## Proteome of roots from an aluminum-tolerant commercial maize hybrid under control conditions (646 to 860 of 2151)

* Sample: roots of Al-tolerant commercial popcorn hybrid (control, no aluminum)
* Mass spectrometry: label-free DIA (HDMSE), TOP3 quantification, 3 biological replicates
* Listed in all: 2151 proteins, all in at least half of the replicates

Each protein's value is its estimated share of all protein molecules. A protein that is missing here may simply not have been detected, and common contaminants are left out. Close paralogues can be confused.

Rank	Symbol	Name	Amount (ppm)
646	ZEAMMB73_Zm00001d032815	Glutamate-ammonia ligase	440
647	ZEAMMB73_Zm00001d007038	Proteasome endopeptidase complex	440
648	ZEAMMB73_Zm00001d018535	Brick1	440
649	PPDK1	Pyruvate, phosphate dikinase 1, chloroplastic	440
650	ZEAMMB73_Zm00001d002065	Insect resistance3	440
651	ZEAMMB73_Zm00001d045042	Sucrose synthase	440
652	ZEAMMB73_Zm00001d021615	Cathepsin B-like cysteine proteinase 3	440
653	LOC542144	Mitogen-activated protein kinase	430
654	CHI	Chalcone--flavanone isomerase	430
655	ZEAMMB73_Zm00001d003584	12-oxo-phytodienoic acid reductase5	430
656	TCTP	Translationally-controlled tumor protein homolog	430
657	aox2	Ubiquinol oxidase	430
658	ZEAMMB73_Zm00001d012518	2,3-bisphosphoglycerate-independent phosphoglycerate mutase	430
659	CCOAOMT1	Caffeoyl-CoA O-methyltransferase 1	430
660	LOC100192002	Calcium pump2	430
661	ZEAMMB73_Zm00001d046184	Peroxidase	430
662	ZEAMMB73_Zm00001d014258	Alanine aminotransferase5	430
663	LOC100283354	Prolyl carboxypeptidase like protein	420
664	ZEAMMB73_Zm00001d005276	Polyadenylate-binding protein 2	420
665	LOC100384159	Coatomer subunit beta	420
666	LOC100272563	Bifunctional protein FolD 2	420
667	LOC100192829	Enoyl-[acyl-carrier-protein] reductase	420
668	ZEAMMB73_Zm00001d004640	Protein transport protein SEC23	420
669	LOC103630156	Carboxypeptidase	420
670	LOC100282470	26S proteasome non-ATPase regulatory subunit 8	420
671	LOC100191612	60S ribosomal protein L6	420
672	CGTb	Glycosyltransferase	420
673	LOC542185	Chaperonin 60 subunit beta 2 chloroplastic	420
674	ZEAMMB73_Zm00001d008318	Phosphoenolpyruvate carboxykinase	420
675	LOC103643902	Exportin-2	420
676	LOC103649870	Pectin acetylesterase	420
677	ZEAMMB73_Zm00001d017117	26S proteasome non-ATPase regulatory subunit 6-like protein	420
678	ZEAMMB73_Zm00001d033734	Coatomer subunit alpha-1	410
679	LOC100193890	Alpha-L-arabinofuranosidase 1	410
680	ZEAMMB73_Zm00001d020201	60S ribosomal protein L35a-2	410
681	ZEAMMB73_Zm00001d037333	Ketose-bisphosphate aldolase class-II family protein	410
682	LOC100274265	Dihydropyrimidine dehydrogenase (NADP(+)) chloroplastic	410
683	ZEAMMB73_Zm00001d053609	Coatomer subunit beta'	410
684	ZEAMMB73_Zm00001d031891	Peptidase M1 family protein	410
685	ZEAMMB73_Zm00001d028996	Transducin/WD40 repeat-like superfamily protein	410
686	ZEAMMB73_Zm00001d009652	Acidic ribosomal protein P2a-2	410
687	LOC100216794	40S ribosomal protein S13	410
688	LOC100194050	Phosphoenolpyruvate carboxylase family protein	410
689	ZEAMMB73_Zm00001d018423	UDP-glucose:glycoprotein glucosyltransferase	410
690	LOC100191248	20 kDa chaperonin chloroplastic	410
691	ZEAMMB73_Zm00001d005498	Guanosine nucleotide diphosphate dissociation inhibitor	400
692	LOC100283947	Calnexin	400
693	ZEAMMB73_Zm00001d007234	Ascorbate peroxidase2	400
694	LOC100286168	Heat shock 70 kDa protein 6 chloroplastic	400
695	ZEAMMB73_Zm00001d008984	Cytochrome P450 71A26	400
696	ZEAMMB73_Zm00001d052022	Plasma membrane ATPase	400
697	LOC100279923	NADPH--cytochrome P450 reductase	400
698	ZEAMMB73_Zm00001d021050	Ribulose-phosphate 3-epimerase	400
699	ZEAMMB73_Zm00001d032947	Chitinase 1	400
700	A0A1X7YIU4	tRNA-synt_1 domain-containing protein	400
701	CPPS2	Ent-copalyl diphosphate synthase 2, chloroplastic	400
702	ZEAMMB73_Zm00001d028396	26S proteasome non-ATPase regulatory subunit 4-like protein	400
703	LOC100191966	Soluble epoxide hydrolase	400
704	LOC100282885	Elongation factor 1-beta	400
705	ZEAMMB73_Zm00001d040515	Gamma carbonic anhydrase 1 mitochondrial	400
706	LOC100192017	D-amino-acid transaminase chloroplastic	400
707	LOC100382637	Leukotriene A-4 hydrolase-like protein	400
708	ZEAMMB73_Zm00001d010413	ER membrane protein complex subunit 1	400
709	LOC100304311	Zn-dependent exopeptidase superfamily protein	400
710	LOC100191540	Glycine-rich protein	400
711	LOC100273396	Actin-7	390
712	ZEAMMB73_Zm00001d026265	26S proteasome non-ATPase regulatory subunit 1 homolog	390
713	ZEAMMB73_Zm00001d049208	Protein transport protein Sec24-like CEF	390
714	LOC100282052	Peroxiredoxin	390
715	ZEAMMB73_Zm00001d044271	Protein ROOT HAIR DEFECTIVE 3	390
716	LOC100191408	Heat shock 70 kDa protein, mitochondrial	390
717	ZEAMMB73_Zm00001d005085	Ubiquitin-activating enzyme E1 2	390
718	LOC100283967	Eukaryotic aspartyl protease family protein	390
719	LOC100283655	60S ribosomal protein L13a-1	390
720	ZEAMMB73_Zm00001d051211	Proteasome endopeptidase complex	390
721	ZEAMMB73_Zm00001d031267	Aldolase-type TIM barrel family protein	390
722	LOC100193262	40S ribosomal protein S26	390
723	LOC100279573	Citrate synthase	390
724	LOC100191165	2-dehydro-3-deoxyphosphooctonate aldolase	390
725	ZEAMMB73_Zm00001d021846	Insulin-degrading enzyme-like 1 peroxisomal	390
726	LOC100273061	Peroxidase	380
727	ZEAMMB73_Zm00001d010056	Delta-1-pyrroline-5-carboxylate synthase	380
728	LOC541661	Calmodulin	380
729	ZEAMMB73_Zm00001d035621	Aspartic proteinase A1	380
730	ZEAMMB73_Zm00001d038021	ARM repeat superfamily protein	380
731	LOC100274106	Argininosuccinate synthase chloroplastic	380
732	ZEAMMB73_Zm00001d014817	GDSL esterase/lipase	380
733	ZEAMMB73_Zm00001d045027	3-oxoacyl-[acyl-carrier-protein] synthase I chloroplastic	380
734	ZEAMMB73_Zm00001d049942	40S ribosomal protein S8	380
735	ZEAMMB73_Zm00001d019534	Serine carboxypeptidase-like 19	380
736	LOC606407	Calcium dependent protein kinase11	380
737	GLSF	Ferredoxin-dependent glutamate synthase, chloroplastic	380
738	ZEAMMB73_Zm00001d031929	Dihydroxy-acid dehydratase chloroplastic	370
739	K7VAS4	Eukaryotic translation initiation factor 3 subunit M	370
740	LOC100272402	Proline--tRNA ligase cytoplasmic	370
741	LOC100280993	60S ribosomal protein L9-1	370
742	LOC100284103	Pyruvate dehydrogenase E1 component subunit beta	370
743	ZEAMMB73_Zm00001d020309	Enolase 1 chloroplastic	370
744	LOC100283145	Glycine-rich RNA-binding protein RZ1A	370
745	LOC100284707	Elongation factor 1-alpha	370
746	ZEAMMB73_Zm00001d037656	Xylanase inhibitor protein 1	370
747	LOC103652531	ABC transporter B family member 9	370
748	LOC100192909	Coatomer subunit alpha	370
749	LOC100277419	Protein DJ-1 homolog B	370
750	ZEAMMB73_Zm00001d018936	Putative ribose-5-phosphate isomerase 3 chloroplastic	370
751	TIF3A1	Eukaryotic translation initiation factor 3 subunit A	370
752	ZEAMMB73_Zm00001d033591	Heat shock 70 kDa protein 6 chloroplastic	370
753	TPS11	(S)-beta-macrocarpene synthase	370
754	ZEAMMB73_Zm00001d015259	26S proteasome non-ATPase regulatory subunit 2 homolog	370
755	LOC110017794	Ribonucleoside-diphosphate reductase	370
756	ZEAMMB73_Zm00001d044060	ADP,ATP carrier protein	370
757	LOC100284217	Gibberellin receptor GID1L2	370
758	LOC100382060	Vesicle-fusing ATPase	370
759	LOC100276369	Aspartate aminotransferase	360
760	ZEAMMB73_Zm00001d022513	Elongation factor 1-beta	360
761	LOC100274263	3-ketoacyl-CoA thiolase 2 peroxisomal	360
762	LOC100272867	Phosphomannomutase	360
763	ZEAMMB73_Zm00001d014290	Leucine aminopeptidase 2 chloroplastic	360
764	LOC100284598	Malic enzyme	360
765	ZEAMMB73_Zm00001d003006	Aquaporin PIP2-5	360
766	ZEAMMB73_Zm00001d004052	60S ribosomal protein L35	360
767	LOC100280324	Succinate dehydrogenase [ubiquinone] flavoprotein subunit, mitochondrial	360
768	PDC1	Pyruvate decarboxylase 1	360
769	LOC100192687	Peroxisomal (S)-2-hydroxy-acid oxidase GLO1	360
770	ZEAMMB73_Zm00001d040274	Importin subunit alpha	360
771	ZEAMMB73_Zm00001d034139	SecY protein transport family protein	360
772	LOC100382182	Pyrophosphate--fructose 6-phosphate 1-phosphotransferase subunit beta	360
773	LOC100272756	Trans-cinnamate 4-monooxygenase	360
774	LOC100192878	60S ribosomal protein L18	360
775	ZEAMMB73_Zm00001d053674	Tubulin binding cofactor C domain-containing protein	360
776	LOC542698	Isocitrate dehydrogenase	360
777	ZEAMMB73_Zm00001d022228	Ribonuclease 1	360
778	LOC100283919	4-hydroxy-4-methyl-2-oxoglutarate aldolase	350
779	ZEAMMB73_Zm00001d053790	ATP-dependent DNA helicase	350
780	LOC100283183	Ribokinase	350
781	LOC100282884	Dolichyl-diphosphooligosaccharide--protein glycosyltransferase subunit 1	350
782	ZEAMMB73_Zm00001d028818	Calpain-type cysteine protease DEK1	350
783	LOC100285758	Peptidylprolyl isomerase	350
784	LOC100283652	Gibberellin receptor GID1L2	350
785	ZEAMMB73_Zm00001d031212	Thiolase1	350
786	LOC100383873	Cullin-associated NEDD8-dissociated protein 1	350
787	ZEAMMB73_Zm00001d046600	Proteasome subunit beta type	350
788	ZEAMMB73_Zm00001d040603	ATP-citrate synthase beta chain protein 2	350
789	ACT1	Actin-1	350
790	LOC100283154	Sarcosine oxidase	350
791	ZEAMMB73_Zm00001d008993	DUF4378 domain protein	350
792	ZEAMMB73_Zm00001d019283	Calreticulin	350
793	LOC100383421	Glucose-6-phosphate 1-dehydrogenase	350
794	LOC100286003	Heat shock protein 90-6 mitochondrial	350
795	LOC100193522	Glycerol kinase	350
796	LOC100280082	Sulfotransferase	350
797	P29038	L-lactate dehydrogenase	350
798	ZEAMMB73_Zm00001d020402	Putative cinnamyl alcohol dehydrogenase 6	340
799	LOC103653730	3-ketoacyl reductase GL8B	340
800	ZEAMMB73_Zm00001d034644	Actin depolymerizing factor3	340
801	LOC100285172	Eukaryotic peptide chain release factor subunit 1-1	340
802	LOC100285512	Cytochrome b561 and DOMON domain-containing protein	340
803	LOC100280404	NADH dehydrogenase [ubiquinone] iron-sulfur protein 1 mitochondrial	340
804	ZEAMMB73_Zm00001d037288	Putative carboxylesterase 2	340
805	ZEAMMB73_Zm00001d028093	Calcium-transporting ATPase	340
806	ZEAMMB73_Zm00001d017883	Enhancer of mRNA-decapping protein 4	340
807	ZEAMMB73_Zm00001d023769	Delta(12)-fatty-acid desaturase	340
808	LOC100280265	Phospholipase D	340
809	ZEAMMB73_Zm00001d032468	Cytochrome P450 CYP84A33v1	340
810	GST3	Glutathione S-transferase 3	340
811	LOC100279205	Tyrosine aminotransferase	340
812	LOC103647355	Putative leucyl-tRNA synthetase	340
813	LOC100216869	40S ribosomal protein S15	340
814	PER2	Peroxidase 2	340
815	ZEAMMB73_Zm00001d037521	Acyl-coenzyme A oxidase 4 peroxisomal	340
816	gpt	Glucose-6-phosphate/phosphate translocator 2	340
817	LOC100191947	Proteasome subunit alpha type	340
818	LOC100272900	Malate dehydrogenase	340
819	LOC100273471	RNA-binding (RRM/RBD/RNP motifs) family protein	330
820	ZEAMMB73_Zm00001d004009	60S ribosomal protein L37a-2	330
821	pco103560(319)	Protein P21	330
822	LOC103629384	Chaperonin 60 subunit beta 2 chloroplastic	330
823	ZEAMMB73_Zm00001d034940	ABC transporter G family member 34	330
824	LOC542713	Ferredoxin--NADP reductase, chloroplastic	330
825	ZEAMMB73_Zm00001d013099	Putative carboxylesterase 15	330
826	ZEAMMB73_Zm00001d042084	Villin-2	330
827	SAG	Senescence associated protein	330
828	LOC100283449	Beta alanine synthase1	330
829	LOC100381988	Transportin-1	330
830	GLN5	Glutamine synthetase root isozyme 4	330
831	ZEAMMB73_Zm00001d047481	Putative nucleolar protein 5-1	330
832	LOC100285801	Cytidine deaminase 1	330
833	LOC100192700	Peroxisomal membrane protein 11C	330
834	A0A1X7YF02	Aldedh domain-containing protein	330
835	PLD1	Phospholipase D alpha 1	330
836	LOC100191453	NADH dehydrogenase [ubiquinone] iron-sulfur protein 1 mitochondrial	330
837	ZEAMMB73_Zm00001d019565	Aquaporin PIP2-6	330
838	LOC100192752	Titan9	330
839	LOC100193236	NEDD8-activating enzyme E1 regulatory subunit	320
840	ZEAMMB73_Zm00001d020771	Glucose-6-phosphate isomerase	320
841	ZEAMMB73_Zm00001d024868	Basic blue protein	320
842	ZEAMMB73_Zm00001d043309	Glycosyl hydrolase family protein	320
843	ZEAMMB73_Zm00001d040705	Peroxidase	320
844	LOC100383283	Non-lysosomal glucosylceramidase	320
845	LOC103630689	Threonine synthase 1 chloroplastic	320
846	LOC100283310	60S ribosomal protein L11	320
847	ZEAMMB73_Zm00001d016318	Guanosine nucleotide diphosphate dissociation inhibitor	320
848	ZEAMMB73_Zm00001d034059	60S ribosomal protein L13a-1	320
849	AMADH2	Aminoaldehyde dehydrogenase 2	320
850	ZEAMMB73_Zm00001d027580	Mitochondrial outer membrane protein porin 4	320
851	ZEAMMB73_Zm00001d030046	ATP-dependent DNA helicase	320
852	ZEAMMB73_Zm00001d021789	SH3 domain-containing protein	320
853	ZEAMMB73_Zm00001d021119	Beta-glucosidase 11	320
854	ZEAMMB73_Zm00001d015088	3-isopropylmalate dehydratase large subunit	320
855	LOC100272672	Phenolic glucoside malonyltransferase 1	320
856	ZEAMMB73_Zm00001d028921	L-Aspartase-like family protein	320
857	ZEAMMB73_Zm00001d043628	Ketol-acid reductoisomerase chloroplastic	320
858	LOC100281592	Glucose-6-phosphate isomerase	320
859	LOC100283617	Dihydrolipoamide acetyltransferase component of pyruvate dehydrogenase complex	320
860	RAB2A	Ras-related protein Rab-2-A	310